## INH1, F(1)-ATPase inhibitor IF(1), mitochondrial in Saccharomyces cerevisiae

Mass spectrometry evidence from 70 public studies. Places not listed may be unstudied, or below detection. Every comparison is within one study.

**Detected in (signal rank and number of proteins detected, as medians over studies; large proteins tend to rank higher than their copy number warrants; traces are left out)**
- colonies  no. 170 of 2500 (1 study)
- meiotic cells  no. 560 of 2600 (1 study)
- cultured cells  no. 710 of 3400 (56 studies, middle half 340 to 1200)
- yeast bread (Triticum aestivum with Saccharomyces cerevisiae)  no. 650 of 1400 (1 study)

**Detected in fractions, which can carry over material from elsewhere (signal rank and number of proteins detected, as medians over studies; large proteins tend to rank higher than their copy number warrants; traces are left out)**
- cultured cells, mitochondria  no. 120 of 2600 (5 studies, 24 to 630)
- cultured cells, 3,000 g pellet  no. 320 of 3900 (1 study)
- cultured cells, 1,000 g pellet  no. 400 of 3900 (1 study)
- cultured cells, nucleus  no. 370 of 3300 (1 study)
- cultured cells, 6,000 g pellet  no. 700 of 4000 (1 study)
- cultured cells, vacuoles  no. 490 of 2000 (1 study)

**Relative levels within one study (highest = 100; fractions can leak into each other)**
- fractions of cultured cells: whole 100, crude membranes 81, ER membranes, Rtn1 immunoisolation 17, carbonate-washed membranes 2
- fractions of cultured cells: 3,000 g pellet 100, 1,000 g pellet 67, 6,000 g pellet 32

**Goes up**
- wild-type Saccharomyces cerevisiae cells grown in SCD medium | tunicamycin (4 h) vs untreated | 1.9x (n=4)
- Saccharomyces cerevisiae BY4741 cells | 2 h glycerol at 37°C vs glucose, wild type | 2.8x (n=4)
- clarified lysate of Saccharomyces cerevisiae BY4742 cells from log-phase culture | desiccated and rehydrated soluble fraction vs total lysate | 1.6x (n=3)
- Saccharomyces cerevisiae cells | ethanol vs glucose as carbon source, wild type | quantified only in WT ethanol (n=4)
- whole cells of Saccharomyces cerevisiae strain BY4741 | oleate vs glucose as carbon source | 2x (n=4)
- haploid Saccharomyces cerevisiae cells grown in SCD medium | prior heat shock vs no heat shock, 1 h glucose starvation | 1.9x (n=4)

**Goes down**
- BY4741 yeast cells | NatA knockout vs wild type, both grown on glycerol | 1.6x (n=3)
- Saccharomyces cerevisiae cells | 2 h recovery vs YPE growth, wild type | 2.3x (n=3)
- Saccharomyces cerevisiae cells grown on synthetic minimal glucose medium for 24 h | PMR1 deletion vs wild type | 2x (n=3)
- Saccharomyces cerevisiae W303-derived yeast cells | pho81 deletion vs wild type, both under phosphate starvation | quantified only in WT phosphate-starved (n=3)
- Saccharomyces cerevisiae W303-derived yeast cells | atg13 pho81 double deletion vs wild type, both under phosphate starvation | quantified only in WT phosphate-starved (n=3)
- whole-cell homogenate of Saccharomyces cerevisiae (strain SSY122) cells grown in SCD medium | 8 mM DTT (2 h) vs untreated | 1.8x (n=3)

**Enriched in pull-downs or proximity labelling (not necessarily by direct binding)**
- streptavidin pull-downs of desthiobiotin-labeled proteins from Saccharomyces cerevisiae cells | DestniID-Odc1 proximity labeling vs empty-vector control | quantified only in DestniID-Odc1 (n=3)

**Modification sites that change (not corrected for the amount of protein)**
- S23 phosphorylation (P01097): Saccharomyces cerevisiae cells grown in synthetic dextrose complete medium | rim15 deletion vs wild type, both treated with rapamycin for 1 h | 8x lower (n=3)
- S23 phosphorylation (P01097): Saccharomyces cerevisiae cells grown in synthetic dextrose complete medium | rapamycin for 1 h vs untreated, in npr1 deletion cells | 3.1x higher (n=3)
- S23 phosphorylation (P01097): Saccharomyces cerevisiae wild-type cells grown in synthetic dextrose complete medium | nitrogen starvation vs exponential growth, wild type | 5.7x lower (n=6)
- S35 phosphorylation (P01097): Saccharomyces cerevisiae wild-type cells grown in synthetic dextrose complete medium | nitrogen starvation vs exponential growth, wild type | 1.9x lower (n=6)